**Homo sapiens Breakpoint cluster region protein (BCR) (entries 1 to 270 of 541)**

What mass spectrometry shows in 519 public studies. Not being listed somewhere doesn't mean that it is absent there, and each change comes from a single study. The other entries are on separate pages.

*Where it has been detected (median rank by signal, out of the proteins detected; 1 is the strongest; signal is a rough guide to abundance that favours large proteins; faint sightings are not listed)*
- JJN-3 cells — rank 360 of 8400 (1 study)
- OCI-Ly1 cells — rank 760 of 7900 (1 study)
- vertebra bone marrow — rank 640 of 5400 (1 study)
- urothelial cells — rank 940 of 7500 (1 study)
- urothelial cells (Homo sapiens with BK polyomavirus) — rank 960 of 7500 (1 study)
- pelvis bone marrow — rank 820 of 5500 (1 study)
- prefrontal cortex — rank 1100 of 8500 (1 study)
- NALM-6 cells — rank 1100 of 8100 (1 study)
- TEX cells — rank 990 of 6800 (1 study)
- iPSC-derived neuronal cells — rank 1100 of 7600 (1 study)
- LM2 cells — rank 1100 of 7400 (1 study)
- renal proximal tubular epithelial cells (Homo sapiens with BK polyomavirus) — rank 1200 of 7500 (1 study)
- renal proximal tubular epithelial cells — rank 1200 of 7500 (1 study)
- CA1 region of hippocampus — rank 1100 of 5300 (1 study)
- iPSC-derived neural cells — rank 1300 of 8300 (1 study)
- lung microvascular endothelial cells — rank 1100 of 4600 (1 study)
- perirhinal cortex — rank 1100 of 4900 (1 study)
- D283 Med cells — rank 1600 of 9600 (1 study)
- dermal microvascular endothelial cells — rank 1300 of 6500 (1 study)
- CD34+ hematopoietic stem/progenitor cells — rank 1400 of 7000 (1 study)
- pluripotent stem cell-derived neurons — rank 1100 of 4100 (1 study)
- induced neurons — rank 1400 of 6700 (4 studies, 880 to 2100)
- pelvis — rank 1300 of 5400 (1 study)
- endothelial colony forming cells — rank 1700 of 8300 (1 study)
- iPSC-derived astrocytes (Homo sapiens with JC polyomavirus) — rank 1600 of 7600 (1 study)
- KG-1a cells — rank 1500 of 6000 (1 study)
- HPAC cells — rank 1500 of 6100 (1 study)
- Ishikawa cells — rank 1600 of 6800 (1 study)
- MAST109 cells — rank 1800 of 8700 (1 study)
- HaCaT cells (Homo sapiens with Human alphaherpesvirus 1) — rank 1600 of 5800 (1 study)
- hippocampus — rank 1300 of 4200 (3 studies, 1200 to 1600)
- entorhinal cortex — rank 1500 of 4800 (1 study)
- Mast97 cells — rank 2000 of 8700 (1 study)
- blood platelets — rank 1400 of 4100 (1 study)
- cultured breast cell line — rank 1800 of 6900 (1 study)
- THP-1 macrophages (Homo sapiens with Vaccinia virus) — rank 1900 of 7200 (1 study)
- RERF-LC-KJ cells — rank 1300 of 3300 (1 study)
- NCI-H1568 cells — rank 1900 of 7200 (1 study)
- bronchial epithelial cells (Homo sapiens with Severe acute respiratory syndrome coronavirus 2) — rank 1700 of 5400 (1 study)
- bronchial epithelial cells (Homo sapiens with Severe acute respiratory syndrome-related coronavirus) — rank 1700 of 5400 (1 study)
- kidney tubulointerstitium — rank 2000 of 6800 (1 study)
- iPSC-derived neurons — rank 2000 of 6800 (6 studies, 940 to 3000)
- dentate gyrus — rank 1700 of 4900 (1 study)
- medulloblastoma tumor — rank 2200 of 8300 (1 study)
- iPSC-derived dopaminergic neurons — rank 2200 of 8800 (1 study)
- brain — rank 1600 of 4700 (5 studies, 1400 to 2000)
- soleus muscle — rank 1900 of 5800 (1 study)
- umbilical vein endothelial cells — rank 1900 of 5900 (3 studies, 740 to 2500)
- blood — rank 1400 of 3400 (1 study)
- premotor cortex — rank 1500 of 3700 (1 study)
- RS4;11 cells — rank 1900 of 5800 (1 study)
- TT cells — rank 2200 of 8100 (1 study)
- KBM-7 cells — rank 2200 of 7500 (1 study)
- tumor — rank 2000 of 6200 (1 study)
- temporal cortex — rank 1800 of 4800 (2 studies, 1700 to 1800)
- COR-L24 cells — rank 2400 of 8500 (1 study)
- embryoid bodies — rank 2200 of 7200 (1 study)
- NCI-H929 cells — rank 2400 of 8500 (1 study)
- induced hepatocytes — rank 2000 of 5900 (1 study)
- T2 cells — rank 1800 of 4700 (1 study)
- K562 cells — rank 2100 of 6100 (21 studies, middle half 1800 to 2300)
- dermal lymphatic endothelial cells — rank 1800 of 4600 (1 study)
- iPSC-derived retinal pigment epithelium — rank 2300 of 7600 (1 study)
- KCNR cells — rank 2500 of 8700 (1 study)
- fibroblasts (Homo sapiens with Murine respirovirus) — rank 2300 of 7300 (1 study)
- MEG-01 cells — rank 2300 of 7300 (2 studies, 2000 to 2600)
- Huh7 cells (Homo sapiens with MERS coronavirus) — rank 2200 of 6900 (1 study)
- induced pluripotent stem cells — rank 2400 of 7700 (14 studies, middle half 1900 to 3500)
- mobilized peripheral blood CD34+ cells — rank 2500 of 8300 (1 study)
- HUVEC — rank 2200 of 6500 (5 studies, 1900 to 2800)
- ME-1 cells — rank 2100 of 5800 (1 study)
- hESC-derived organoids — rank 2300 of 7200 (1 study)
- iPSC-derived cortical neurons — rank 2100 of 5500 (2 studies, 1300 to 2900)
- liver endothelial cells — rank 2600 of 8400 (1 study)
- fibroblasts — rank 2300 of 7000 (2 studies, 2300 to 2400)
- bronchial epithelial cells — rank 1900 of 4600 (2 studies, 1700 to 2100)
- A673 cells — rank 2300 of 6300 (1 study)
- patient-derived tumoroids — rank 2300 of 6600 (1 study)
- keratinocytes — rank 1800 of 4000 (2 studies, 1300 to 2300)
- BT-20 cells — rank 2600 of 8100 (1 study)
- hippocampal graft (Homo sapiens with Mus musculus) — rank 2500 of 7600 (1 study)
- vertebra — rank 2200 of 5700 (1 study)
- endothelial cells — rank 1900 of 4300 (1 study)
- blood outgrowth endothelial cells — rank 2700 of 8300 (1 study)
- midbrain organoids — rank 1500 of 2500 (1 study)
- lung endothelial cells — rank 2700 of 8500 (1 study)
- LS180 cells — rank 3100 of 11000 (1 study)
- stem cell-derived cerebral organoids — rank 2200 of 5600 (1 study)
- neural stem cells — rank 2700 of 8400 (2 studies, 2400 to 3100)
- peripheral blood leukocytes — rank 1900 of 4100 (1 study)
- mesenchymal stem cells — rank 2500 of 6900 (2 studies, 2300 to 2600)
- Kasumi-1 cells — rank 1900 of 4200 (3 studies, 1300 to 2700)
- KG-1 cells — rank 2300 of 6000 (1 study)
- brain endothelial cells — rank 2800 of 8500 (1 study)
- LOUCY cells — rank 1800 of 3600 (1 study)
- SCC13 cells — rank 2000 of 4400 (1 study)
- Jurkat cells — rank 2500 of 6700 (12 studies, middle half 2300 to 3200)
- hTERT RPE-1 cells — rank 2700 of 7800 (2 studies, 2300 to 3100)
- memory T cells — rank 2300 of 5500 (1 study)
- SET-2 cells — rank 2400 of 5900 (1 study)
- kidney endothelial cells — rank 2800 of 8500 (1 study)
- ARPE-19 cells — rank 2800 of 8300 (1 study)
- T-REx-293 cells — rank 2900 of 8900 (1 study)
- HFFF-TERT fibroblasts — rank 2600 of 6900 (2 studies, 2300 to 2900)
- MM.1S cells — rank 2400 of 5900 (7 studies, 1200 to 3600)
- MRC-5 cells (Homo sapiens with Simian adenovirus Y25 with Severe acute respiratory syndrome coronavirus 2) — rank 2400 of 5900 (1 study)
- HFFF2 cells — rank 2600 of 6700 (1 study)
- naive T cells — rank 2300 of 5400 (1 study)
- MRC-5 cells — rank 2400 of 5900 (1 study)
- temporal lobe — rank 1900 of 3800 (1 study)
- cancer cell lines — rank 2600 of 6900 (2 studies, 1800 to 3500)
- cardiac endothelial cells — rank 2900 of 8400 (1 study)
- Merkel cell carcinoma xenograft tumor (Homo sapiens with Mus musculus) — rank 3300 of 11000 (1 study)
- kidney tubules — rank 2300 of 5000 (1 study)
- NB1 cells — rank 2900 of 8300 (2 studies, 2300 to 3500)
- telencephalic organoids — rank 2500 of 5900 (1 study)
- iPSC-derived midbrain progenitor cells — rank 2600 of 6700 (1 study)
- parietal cortex — rank 2000 of 3700 (1 study)
- MFM223 and MDA-MB-231 cells — rank 2700 of 6900 (1 study)
- SW1990 cells — rank 2700 of 7000 (1 study)
- retinal pigment epithelium — rank 2800 of 7100 (1 study)
- SKOV3-IP1 cells — rank 2600 of 6300 (1 study)
- HFFF-TERT fibroblasts (Homo sapiens with Vaccinia virus) — rank 2700 of 6900 (2 studies, 2300 to 3200)
- A549 cells (Homo sapiens with Influenza A virus) — rank 3100 of 8800 (2 studies, 1400 to 4800)
- A431 cells — rank 3000 of 7900 (1 study)
- HFFF2 cells (Homo sapiens with Human betaherpesvirus 5) — rank 2800 of 6800 (1 study)
- medulloblastoma — rank 3000 of 7700 (2 studies, 2100 to 3800)
- HL-60 cells — rank 2500 of 5700 (3 studies, 1900 to 3200)
- white matter — rank 2400 of 5200 (2 studies, 1900 to 3000)
- kidney tubular epithelial cells — rank 3200 of 9200 (1 study)
- substantia nigra — rank 2400 of 5000 (2 studies, 2000 to 2800)
- HFFF-TERT fibroblasts (Homo sapiens with Human betaherpesvirus 5) — rank 2800 of 7000 (2 studies, 2200 to 3500)
- SiHa cells (Homo sapiens with Human papillomavirus type 16) — rank 2100 of 3900 (1 study)
- cortical organoids — rank 2500 of 5400 (2 studies, 1800 to 3200)
- aortic endothelial cells — rank 2700 of 6100 (2 studies, 2400 to 3000)
- Calu-3 cells (Homo sapiens with Severe acute respiratory syndrome coronavirus 2) — rank 3000 of 7400 (3 studies, 1600 to 3100)
- HaCaT cells — rank 2900 of 7100 (4 studies, 1600 to 3800)
- placenta barrier model — rank 2900 of 7000 (1 study)
- Flp-In T-REx 293 cells — rank 3200 of 8300 (1 study)
- HFF-1 cells — rank 2700 of 6000 (2 studies, 2100 to 3400)
- RPE1 cells — rank 2300 of 4200 (2 studies, 1700 to 2900)
- SNU-C5 cells (Homo sapiens with Escherichia coli) — rank 3300 of 9100 (1 study)
- hepatic progenitor cells — rank 2000 of 3400 (1 study)
- cortical plate — rank 1800 of 2600 (1 study)
- cerebral cortex — rank 2600 of 5500 (2 studies, 1900 to 3400)
- iPSC-derived cardiac cells — rank 2900 of 6800 (1 study)
- SNU-C5 cells — rank 3200 of 8000 (1 study)
- AsPC-1 cells — rank 2900 of 6700 (1 study)
- medulla oblongata — rank 1900 of 2900 (1 study)
- embryonic stem cells — rank 3100 of 7200 (5 studies, 1400 to 3900)
- fibroblasts (Homo sapiens with human cytomegalovirus) — rank 2900 of 6600 (1 study)
- SH-SY5Y cells — rank 3100 of 7500 (11 studies, middle half 2700 to 3700)
- foreskin fibroblasts — rank 3100 of 7200 (1 study)
- liver sinusoidal endothelial cells — rank 3000 of 6800 (1 study)
- low-grade serous ovarian cancer cells — rank 2100 of 3400 (1 study)
- SU.86.86 cells — rank 3200 of 7900 (1 study)
- KYSE-270 cells — rank 3300 of 8300 (1 study)
- T-ALL cells — rank 3200 of 7500 (1 study)
- MDA-MB-468 cells — rank 3400 of 8800 (2 studies, 3000 to 3900)
- skull — rank 2600 of 5100 (1 study)
- LP-1 cells — rank 3300 of 8100 (1 study)
- SK-OV-3 cells — rank 2400 of 4400 (2 studies, 2200 to 2700)
- coronary artery endothelial cells — rank 2600 of 4800 (2 studies, 1900 to 3200)
- aortic smooth muscle cells — rank 2700 of 5300 (1 study)
- cerebral organoids — rank 3100 of 6800 (5 studies, 2000 to 3400)
- head and neck squamous cell carcinoma tumor — rank 3600 of 9200 (1 study)
- MCF10A cells — rank 3200 of 7300 (4 studies, 2800 to 4100)
- UT-7 cells — rank 2900 of 5900 (1 study)
- HBEC3-KT cells — rank 2500 of 4600 (1 study)
- kidney — rank 3000 of 6400 (1 study)
- leukemic stem/progenitor cells — rank 3300 of 7800 (1 study)
- RPMI-8226 cells — rank 2500 of 4500 (2 studies, 990 to 4100)
- occipital cortex — rank 2300 of 3800 (1 study)
- A-498 cells — rank 3200 of 7400 (1 study)
- pancreas — rank 3000 of 6300 (2 studies, 2400 to 3600)
- trophoblast stem cells — rank 2800 of 5200 (2 studies, 1800 to 3800)
- Calu-3 cells — rank 3300 of 7400 (2 studies, 2900 to 3600)
- HT-29 cells — rank 3500 of 8300 (4 studies, 2800 to 3900)
- A431/CCKBR cells — rank 2300 of 3500 (1 study)
- brain organoids (Homo sapiens with Oropouche virus) — rank 2800 of 5200 (1 study)
- DLD-1 cells — rank 3600 of 8900 (3 studies, 3500 to 4300)
- T cells — rank 2800 of 5300 (2 studies, 2700 to 2900)
- differentiated neurons — rank 2200 of 3200 (1 study)
- OVCAR-8 cells — rank 3100 of 6300 (2 studies, 1600 to 4600)
- kidney cortex — rank 3000 of 6200 (1 study)
- ovarian clear cell carcinoma cells — rank 3000 of 6100 (1 study)
- brain microvascular endothelial cells — rank 2700 of 4900 (5 studies, 1900 to 3200)
- lentoid bodies — rank 3600 of 8700 (1 study)
- GP2d cells — rank 3200 of 6700 (1 study)
- GSC456 glioblastoma stem cells — rank 3300 of 7000 (1 study)
- H9 embryonic stem cells — rank 2600 of 4600 (1 study)
- 293T cells — rank 3400 of 7600 (1 study)
- iPSC-derived astrocytes — rank 3200 of 6800 (2 studies, 3200 to 3300)
- Huh7 cells (Homo sapiens with SARS coronavirus) — rank 3200 of 6500 (1 study)
- 293T cells (Homo sapiens with Severe acute respiratory syndrome coronavirus 2) — rank 3400 of 7600 (1 study)
- A375 cells — rank 3600 of 8100 (3 studies, 2500 to 5300)
- liver metastasis — rank 3300 of 7000 (1 study)
- Huh7 cells (Homo sapiens with Severe acute respiratory syndrome coronavirus 2) — rank 3400 of 7600 (1 study)
- bone marrow plasma cells — rank 3100 of 5900 (1 study)
- skin organoid epidermis — rank 3300 of 7100 (1 study)
- organotypic epidermis — rank 3300 of 6700 (1 study)
- platelets — rank 2400 of 3500 (3 studies, 1400 to 2400)
- BT-474 cells — rank 3600 of 8000 (2 studies, 3300 to 3900)
- frontal cortex — rank 2900 of 5300 (2 studies, 2400 to 3400)
- SEM cells — rank 3600 of 8100 (1 study)
- HepG2 cells — rank 3600 of 7900 (10 studies, middle half 1900 to 4400)
- HEK293 cells — rank 3400 of 7100 (20 studies, middle half 2600 to 4400)
- neutrophils — rank 2900 of 5000 (1 study)
- pancreatic islets — rank 3400 of 6900 (1 study)
- lung — rank 4000 of 9800 (2 studies, 3800 to 4300)
- valve interstitial cells — rank 3600 of 7600 (1 study)
- MOLM-13 cells — rank 3300 of 6600 (2 studies, 2200 to 4500)
- 22Rv1 cells — rank 3400 of 6600 (2 studies, 2500 to 4200)
- cerebellum — rank 2600 of 3800 (2 studies, 2500 to 2600)
- luminal progenitor cells — rank 3200 of 5800 (1 study)
- OCI-AML5 cells — rank 3200 of 5900 (1 study)
- MDA-MB-231 cells — rank 3500 of 7000 (9 studies, middle half 3300 to 3900)
- SD-1 cells — rank 3200 of 5700 (1 study)
- acute myeloid leukemia cells — rank 2700 of 4300 (1 study)
- SK-MEL-28 cells — rank 4400 of 11000 (1 study)
- blood neutrophils — rank 3000 of 5000 (1 study)
- HEK293T cells — rank 3300 of 6300 (26 studies, middle half 2900 to 3700)
- PANC-1 cells — rank 3700 of 7500 (4 studies, 1700 to 5300)
- WaGa cells (Homo sapiens with Merkel cell polyomavirus) — rank 2700 of 4200 (1 study)
- MIA PaCa-2 cells — rank 3400 of 6500 (4 studies, 1800 to 5300)
- EOL-1 cells — rank 3300 of 5900 (1 study)
- mesangial cells — rank 3500 of 6800 (1 study)
- VCaP cells — rank 3600 of 7100 (1 study)
- Panc 10.05 cells — rank 3100 of 5500 (1 study)
- A2780 cells — rank 3700 of 7300 (3 studies, 3400 to 3700)
- prostate cancer cells — rank 4200 of 9600 (1 study)
- pancreatic neuroendocrine neoplasm — rank 3600 of 7000 (1 study)
- RCC4 cells — rank 3400 of 6300 (1 study)
- limbal epithelial stem cells — rank 2800 of 4100 (1 study)
- CD34+ bone marrow cells — rank 2800 of 4100 (1 study)
- DU145 cells — rank 3400 of 6200 (2 studies, 3100 to 3700)
- metastatic pancreatic ductal adenocarcinoma tumor — rank 3600 of 7000 (1 study)
- skin fibroblasts — rank 3500 of 6500 (2 studies, 2400 to 4600)
- 1BR3-hTERT cells — rank 3800 of 7400 (1 study)
- H460 cells — rank 3500 of 6500 (1 study)
- neurons — rank 3300 of 5800 (1 study)
- PLB-985 cells — rank 3400 of 5900 (1 study)
- differentiated neural progenitor cells — rank 3400 of 5900 (1 study)
- T47D cells — rank 3700 of 6900 (1 study)
- PSN1 cells — rank 4200 of 8900 (1 study)
- Caco-2 cells (Homo sapiens with Severe acute respiratory syndrome coronavirus 2) — rank 3100 of 4900 (3 studies, 3000 to 3300)
- 1321N1 cells — rank 4600 of 11000 (1 study)
- double-positive cells — rank 3400 of 5800 (1 study)
- SKM-1 cells — rank 3400 of 6000 (1 study)
- Hs 578T cells — rank 3300 of 5600 (2 studies, 2600 to 4000)
- MCF-7 cells — rank 3700 of 6900 (15 studies, middle half 3100 to 4300)
- Huh7 cells — rank 3900 of 7600 (7 studies, 2400 to 5200)
- BT-549 cells — rank 3800 of 7200 (2 studies)
- glioblastoma — rank 4100 of 8300 (2 studies, 3900 to 4300)
- CaOV3 cells — rank 3200 of 5000 (1 study)
- Caco-2 cells — rank 3000 of 4500 (3 studies, 1500 to 3300)
- SUM159PT cells — rank 3700 of 6800 (2 studies, 3400 to 4000)
- esophagus — rank 3500 of 5900 (2 studies, 2900 to 4000)
- cancer-associated fibroblasts — rank 3700 of 6700 (2 studies, 3500 to 4000)
- peripheral blood mononuclear cells — rank 3600 of 6300 (3 studies, 2400 to 3700)
- HEL92.1.7 cells — rank 3500 of 5800 (1 study)
- NT2-D1 cells — rank 3200 of 5000 (1 study)
- VL-17A cells — rank 3600 of 6100 (1 study)
- neural progenitor cells — rank 3700 of 6500 (4 studies, 1500 to 4800)
- melanoma cells — rank 4000 of 7400 (1 study)
- OPM-2 cells — rank 4200 of 8100 (1 study)
- oral squamous cell carcinoma — rank 3100 of 4600 (1 study)
- lung adenocarcinoma cells — rank 3900 of 7100 (2 studies, 3000 to 4900)
- trophectoderm-like cells — rank 4300 of 8600 (1 study)
- fibroblasts (Homo sapiens with Human betaherpesvirus 5) — rank 3900 of 6900 (1 study)